# PE O-18:1_22:3

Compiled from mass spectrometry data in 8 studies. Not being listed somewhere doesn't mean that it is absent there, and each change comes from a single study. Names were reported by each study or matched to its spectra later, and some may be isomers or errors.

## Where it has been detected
• PANC-1 cells (Homo sapiens): 2 studies
• skeletal muscle (Danio rerio): 1 study
• A549 cells (Homo sapiens): 1 study
• A549 cells (Homo sapiens with Rickettsia parkeri): 1 study
• MIA PaCa-2 cells (Homo sapiens): 1 study
• blood (Homo sapiens): 1 study
• lung airways (Mus musculus): 1 study
• lung (Mus musculus): 1 study
• lung (Mus musculus with Mycobacterium tuberculosis): 1 study
• bone marrow-derived macrophages (Mus musculus): 1 study

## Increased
• 12 weeks after Mycobacterium tuberculosis infection vs uninfected [lung of adult female BALB/c mice]: 1.6-fold (n=5)